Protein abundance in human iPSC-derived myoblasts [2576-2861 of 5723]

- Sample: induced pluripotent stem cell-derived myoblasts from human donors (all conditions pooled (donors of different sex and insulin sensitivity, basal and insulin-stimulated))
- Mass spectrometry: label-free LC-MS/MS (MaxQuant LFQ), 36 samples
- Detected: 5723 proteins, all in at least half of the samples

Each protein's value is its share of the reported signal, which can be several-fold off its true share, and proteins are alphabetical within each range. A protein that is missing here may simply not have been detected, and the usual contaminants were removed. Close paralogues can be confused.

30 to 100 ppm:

- ABR
- ACBD6
- ADAM17
- ADGRL2
- AGRN
- AHDC1
- AIFM1
- AKAP13
- ARHGAP5
- ARL2BP
- ASAP1
- ASF1A
- ATP5MK
- AXL
- BAZ1A
- BMS1
- BUD31
- C11orf68
- CAND2
- CASP6
- CCDC88A
- CCM2
- CCNT1
- CD2BP2
- CDK2
- CENPF
- CFDP1
- CHMP1A
- COA3
- COG2
- COMMD1
- COMMD4
- CRAT
- CSK
- CTTNBP2NL
- CYGB
- DCAF13
- DDX27
- DHX38
- DNAJC11
- DNMBP
- DTD1
- ECHDC1
- EPS15
- EXOC6B
- EXOSC7
- FAM118B
- FILIP1L
- FN3KRP
- FOCAD
- FOXK1
- FUCA2
- FZD2
- GALC
- GALNT7
- GCC2
- GGCT
- GJA1
- GLMN
- GLYR1
- GMFB
- GNL3
- GOLGA5
- GOLPH3
- GPD2
- GTF2E2
- H6PD
- HAT1
- HDGFL3
- HGH1
- HMGCL
- HOOK3
- HSPA13
- HSPA2
- HSPB2
- HSPB8
- IMPDH1
- INTS1
- ITGA4
- IWS1
- JAM3
- KCMF1
- KRR1
- LAS1L
- LIMD2
- LIN28B
- LSM1
- LZIC
- MARCKSL1
- MCRIP1
- MFN2
- MPDZ
- MRPL14
- MRPL16
- MRPL4
- MRPL48
- MRPS6
- MT-CYB
- MXRA8
- MYO5A
- NBAS
- NDUFA9
- NDUFAF4
- NECTIN2
- NEFL
- NELFCD
- NOP16
- NPM3
- NRAS
- NUDCD3
- NUDT16
- NUMB
- NUP58
- OGFR
- OSBPL3
- OSBPL9
- P3H3
- PAF1
- PBK
- PCYOX1
- PIK3R4
- PKN1
- PKN2
- PLA2G15
- PML
- POLR2J/POLR2J2/POLR2J3
- PPIE
- PPIG
- PPIL4
- PPM1B
- PPP1R10
- PPP4R2
- PPWD1
- PRKAB1
- PRXL2A
- PTBP3
- PWP2
- QRICH1
- RAB8B
- RABEP1
- RALB
- RASA1
- RBM27
- RBM6
- RDH11
- RHOG
- RIOK3
- RIPK1
- RIPOR1
- RMDN1
- RNF213
- RNF40
- RP2
- RPAP3
- RPE
- RRM2B
- RRP15
- RRP9
- RSF1
- RTF1
- SEC61B
- SEC61G
- SEH1L
- SERPINE1
- SGSH
- SLC38A10
- SLC4A1AP
- SMAD4
- SMNDC1
- SPAG7
- SPCS1
- SRL
- SSU72
- STRBP
- SULT1A1/SULT1A2
- TAB1
- TANC1
- TBC1D15
- TBK1
- TFIP11
- TGFB1I1
- THUMPD1
- TMEM41B
- TMEM97
- TNNC1
- TOR1B
- TPMT
- TRAPPC8
- TRIM21
- TRIM71
- TRUB1
- TSTD1
- TTC4
- TUBGCP3
- UBR1
- URB1
- UTP14A
- VASN
- VPS18
- VPS26B
- VPS45
- WDR3
- WNK1
- XPO4
- YES1
- YTHDC1
- ZC3H7A
- ZC3HC1
- ZFPL1

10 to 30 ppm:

- ABHD12
- ACSS3
- ACTR10
- ADD3
- ADI1
- ADISSP
- AGO2
- ALAS1
- ANKRD28
- ASPSCR1
- BST1
- CCNK
- CDK4
- COG5
- CORO2B
- CTH
- DCTN6
- DCXR
- DDB2
- DNAJC2
- DNTTIP2
- EMP3
- ENG
- EPN1
- ERGIC3
- EXOSC5
- F11R
- FKBP15
- GCFC2
- GPKOW
- GSDME
- HDAC7
- KIF11
- KLC2
- LGALSL
- LMAN2L
- MAIP1
- MIX23
- MMAB
- MRPL45
- MRPL9
- MRPS12
- MRPS18B
- MT2A/MT1X/MT1G/…
- MVK
- MYBPH
- NHERF2
- NID1
- NUDT1
- PDP1
- PHF3
- PIGT
- POFUT2
- PPIP5K2
- PPP1R21
- PPP2R5C
- PRKCD
- PUS1
- RBM42
- RFC2
- RRAGA/RRAGB
- RTL8C/RTL8A/RTL8B
- SCAMP2
- SGPL1
- SNX8
- STAG2
- STX7
- SYNE2
- TCEAL4
- TMEM214
- TMEM33
- TRIM72
- TRIP10
- TRMT5
- TRRAP
- UBE4A
- ZCCHC8